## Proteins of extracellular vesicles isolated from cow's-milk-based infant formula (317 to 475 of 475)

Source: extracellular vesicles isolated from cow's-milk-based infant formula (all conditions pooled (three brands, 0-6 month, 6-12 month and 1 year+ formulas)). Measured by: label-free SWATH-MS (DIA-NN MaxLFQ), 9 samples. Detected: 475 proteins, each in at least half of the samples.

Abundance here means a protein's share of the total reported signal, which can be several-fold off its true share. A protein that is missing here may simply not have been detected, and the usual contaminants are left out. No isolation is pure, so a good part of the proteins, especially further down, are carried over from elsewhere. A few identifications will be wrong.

| rank | gene | protein name | share (ppm) |
| --- | --- | --- | --- |
| 317 | RHOG | Ras homolog family member G | 79 |
| 318 | MVB12A | Multivesicular body subunit 12A | 79 |
| 319 | CPB2 | Carboxypeptidase B2 | 78 |
| 320 | AKR1A1 | Aldo-keto reductase family 1 member A1 | 77 |
| 321 | VPS4B | Vacuolar protein sorting-associated protein 4B | 77 |
| 322 | TXN | Thioredoxin | 77 |
| 323 | VPS37B | VPS37 C-terminal domain-containing protein | 77 |
| 324 | PRDX6 | Peroxiredoxin-6 | 77 |
| 325 | TTYH3 | Protein tweety homolog | 77 |
| 326 | P4HB | Protein disulfide-isomerase | 76 |
| 327 | RAB5A | Ras-related protein Rab-5A | 76 |
| 328 | SLC29A1 | Solute carrier family 29 member 1 | 76 |
| 329 | PGD | 6-phosphogluconate dehydrogenase, decarboxylating | 76 |
| 330 | ADAM9 | ADAM metallopeptidase domain 9 | 75 |
| 331 | HSPG2 | Heparan sulfate proteoglycan 2 | 75 |
| 332 | BGN | Biglycan | 74 |
| 333 | C5 | Complement C5a anaphylatoxin | 74 |
| 334 | FCAMR | Fc fragment of IgA and IgM receptor | 73 |
| 335 | LOC525947 | Inhibitor of carbonic anhydrase | 73 |
| 336 | NECTIN2 | Nectin cell adhesion molecule 2 | 73 |
| 337 | CTSL | Procathepsin L | 73 |
| 338 | ADAM10 | Disintegrin and metalloproteinase domain-containing protein 10 | 72 |
| 339 | RAP2C | Ras-related protein Rap-2c | 72 |
| 340 | UBE2N | Ubiquitin-conjugating enzyme E2 N | 72 |
| 341 | PGAM1 | Phosphoglycerate mutase 1 | 71 |
| 342 | TMEM263 | Transmembrane protein 263 | 71 |
| 343 | Q2KIX7 | Protein HP-25 homolog 1 | 70 |
| 344 | RAB5C | Ras-related protein Rab-5C | 69 |
| 345 | RHOF | Rho-related GTP-binding protein RhoF | 69 |
| 346 | NRAS | NRAS protein | 69 |
| 347 | TOLLIP | Toll-interacting protein | 69 |
| 348 | MSN | Moesin | 67 |
| 349 | LRRC57 | LRRC57 protein | 67 |
| 350 | ANXA4 | Annexin A4 | 67 |
| 351 | MSTN | Growth/differentiation factor 8 | 65 |
| 352 | PRKG2 | cGMP-dependent protein kinase | 65 |
| 353 | SLC11A2 | Natural resistance-associated macrophage protein 1 | 64 |
| 354 | TOM1L1 | Target of myb1 like 1 membrane trafficking protein | 64 |
| 355 | HSP90AA1 | Heat shock protein HSP 90-alpha | 64 |
| 356 | EHD4 | EH domain containing 4 | 63 |
| 357 | CALR | Calreticulin | 62 |
| 358 | UGP2 | UTP--glucose-1-phosphate uridylyltransferase | 62 |
| 359 | SLC15A2 | Solute carrier family 15 member 2 | 60 |
| 360 | FGR | Tyrosine-protein kinase | 60 |
| 361 | ALDOA | Fructose-bisphosphate aldolase | 60 |
| 362 | PGK1 | Phosphoglycerate kinase 1 | 60 |
| 363 | LOC512672 | Ig-like domain-containing protein | 59 |
| 364 | LYN | Tyrosine-protein kinase | 59 |
| 365 | NPEPPS | Aminopeptidase | 59 |
| 366 | SDC2 | Syndecan-2 | 59 |
| 367 | ANXA7 | Annexin A7 | 58 |
| 368 | BOLA-NC1 | Ig-like domain-containing protein | 57 |
| 369 | GNAQ | G protein subunit alpha q | 55 |
| 370 | TSPAN14 | Tetraspanin | 55 |
| 371 | YWHAB | 14-3-3 protein beta/alpha | 54 |
| 372 | MAN1A1 | alpha-1,2-Mannosidase | 54 |
| 373 | GSTM1 | Glutathione S-transferase Mu 1 | 54 |
| 374 | PKM | Pyruvate kinase | 54 |
| 375 | RAB25 | Ras-related protein Rab-25 | 54 |
| 376 | S100B | Protein S100-B | 54 |
| 377 | CLIC4 | Chloride intracellular channel protein 4 | 53 |
| 378 | PTP4A2 | PTP4A2 protein | 53 |
| 379 | SEMA3C | Semaphorin-3C | 52 |
| 380 | RAB21 | Ras-related protein Rab-21 | 51 |
| 381 | ARL15 | ADP-ribosylation factor-like protein 15 | 51 |
| 382 | CD63 | CD63 antigen | 50 |
| 383 | GLG1 | Golgi apparatus protein 1 | 50 |
| 384 | BROX | BRO1 domain- and CAAX motif-containing protein | 49 |
| 385 | NSDHL | Sterol-4-alpha-carboxylate 3-dehydrogenase, decarboxylating | 49 |
| 386 | YES1 | Tyrosine-protein kinase | 49 |
| 387 | SH3BGRL3 | SH3 domain-binding glutamic acid-rich-like protein 3 | 49 |
| 388 | HSP90AB1/HSP90AA1 | Heat shock protein HSP 90-beta | 49 |
| 389 | NAPA | Alpha-soluble NSF attachment protein | 49 |
| 390 | JSP.1 | Ig-like domain-containing protein | 48 |
| 391 | GPM6B | Glycoprotein M6B | 48 |
| 392 | CAB39 | Calcium-binding protein 39 | 48 |
| 393 | VAMP8 | Vesicle-associated membrane protein 8 | 48 |
| 394 | ORM1 | Alpha-1-acid glycoprotein | 48 |
| 395 | C8G | Lipocln_cytosolic_FA-bd_dom domain-containing protein | 47 |
| 396 | P4HA2 | Procollagen-proline 4-dioxygenase | 46 |
| 397 | AGRN | Agrin | 45 |
| 398 | DBI | Acyl-CoA-binding protein | 45 |
| 399 | C8A | Complement C8 alpha chain | 45 |
| 400 | SIRPA | Tyrosine-protein phosphatase non-receptor type substrate 1 | 45 |
| 401 | RP2 | Protein XRP2 | 44 |
| 402 | BMP1 | Metalloendopeptidase | 44 |
| 403 | SEMA7A | Semaphorin 7A | 43 |
| 404 | RHEB | GTP-binding protein Rheb | 43 |
| 405 | PCDHGC3 | PCDHGC3 protein | 42 |
| 406 | LSS | Lanosterol synthase | 42 |
| 407 | TPI1 | Triosephosphate isomerase | 42 |
| 408 | FCGBP | Uncharacterized protein | 42 |
| 409 | PGM1 | Phosphoglucomutase-1 | 42 |
| 410 | C6 | Complement component C6 | 42 |
| 411 | ERAP1 | Aminopeptidase | 41 |
| 412 | TARS1 | Threonine--tRNA ligase 1, cytoplasmic | 40 |
| 413 | TXNDC5 | Uncharacterized protein | 40 |
| 414 | NPC1 | NPC intracellular cholesterol transporter 1 | 40 |
| 415 | ABO | ABO, alpha 1-3-N-acetylgalactosaminyltransferase and alpha 1-3-galactosyltransferase | 40 |
| 416 | HBB | Hemoglobin subunit beta | 39 |
| 417 | PSAT1 | Phosphoserine aminotransferase | 39 |
| 418 | GPI | Glucose-6-phosphate isomerase | 39 |
| 419 | FETUB | Fetuin-B | 39 |
| 420 | CNDP2 | Cytosolic non-specific dipeptidase | 39 |
| 421 | ATP13A3 | Cation-transporting ATPase | 38 |
| 422 | C1S | Complement C1s subcomponent | 38 |
| 423 | BSPRY | B-box and SPRY domain containing | 37 |
| 424 | VPS4A | Vesicle-fusing ATPase | 37 |
| 425 | ITM2B | Integral membrane protein 2B | 37 |
| 426 | FAM20A | FAM20A golgi associated secretory pathway pseudokinase | 37 |
| 427 | ESD | S-formylglutathione hydrolase | 37 |
| 428 | LOC506828 | Pregnancy zone protein | 35 |
| 429 | HSP90B1 | Endoplasmin | 35 |
| 430 | SLC6A8 | Sodium- and chloride-dependent creatine transporter 1 | 35 |
| 431 | PRSS23 | Serine protease 23 | 35 |
| 432 | HPSE | Heparanase | 34 |
| 433 | PTGR2 | Prostaglandin reductase 2 | 34 |
| 434 | AMY2B | Alpha-amylase | 34 |
| 435 | GSTM3 | Glutathione S-transferase | 34 |
| 436 | GIPC2 | PDZ domain-containing protein GIPC2 | 34 |
| 437 | ANXA1 | Annexin A1 | 33 |
| 438 | NDRG1 | Protein NDRG1 | 33 |
| 439 | SAR1B | Small COPII coat GTPase SAR1B | 33 |
| 440 | MAN2A2 | Alpha-mannosidase | 33 |
| 441 | ANXA11 | Annexin A11 | 32 |
| 442 | ATIC | Bifunctional purine biosynthesis protein ATIC | 32 |
| 443 | ACSS2 | Propionate--CoA ligase | 32 |
| 444 | TCN2 | Transcobalamin-2 | 32 |
| 445 | PRXL2B | Prostamide/prostaglandin F synthase | 32 |
| 446 | CMPK1 | UMP-CMP kinase | 31 |
| 447 | MBL | Mannose-binding protein C | 31 |
| 448 | NAGA | Alpha-N-acetylgalactosaminidase | 29 |
| 449 | SFT2D2 | Vesicle transport protein | 29 |
| 450 | CSF2RB | Colony stimulating factor 2 receptor beta common subunit | 29 |
| 451 | GRN | Granulin precursor | 28 |
| 452 | CAPN7 | Calpain 7 | 27 |
| 453 | FBP1 | Fructose-1,6-bisphosphatase 1 | 27 |
| 454 | GMPPB | Mannose-1-phosphate guanylyltransferase catalytic subunit beta | 25 |
| 455 | PDCD6IP | Programmed cell death 6 interacting protein | 25 |
| 456 | PDCD10 | Programmed cell death 10 | 25 |
| 457 | SNAP29 | Synaptosomal-associated protein 29 | 25 |
| 458 | ACTN1 | Alpha-actinin-1 | 25 |
| 459 | NCSTN | Nicastrin | 25 |
| 460 | ALDH1A1 | Aldehyde dehydrogenase 1A1 | 24 |
| 461 | OSTF1 | Osteoclast-stimulating factor 1 | 23 |
| 462 | HSD17B7 | HSD17B7 protein | 22 |
| 463 | PTPRJ | Peptidylprolyl isomerase | 22 |
| 464 | RALB | RALB protein | 21 |
| 465 | ITFG1 | Integrin alpha FG-GAP repeat containing 1 | 20 |
| 466 | TMEM59 | Transmembrane protein 59 | 20 |
| 467 | PROM2 | Prominin 2 | 19 |
| 468 | ALDOC | Fructose-bisphosphate aldolase | 18 |
| 469 | C8B | Complement component 8 subunit beta | 16 |
| 470 | MPP5 | MAGUK p55 subfamily member 5 | 16 |
| 471 | RETN | Resistin | 13 |
| 472 | A0A3Q1LU84 | Ig-like domain-containing protein | 11 |
| 473 | LAMC1 | Laminin subunit gamma 1 | 11 |
| 474 | AHCY | Adenosylhomocysteinase | 9.8 |
| 475 | SLC1A5 | Neutral amino acid transporter B(0) | 8.1 |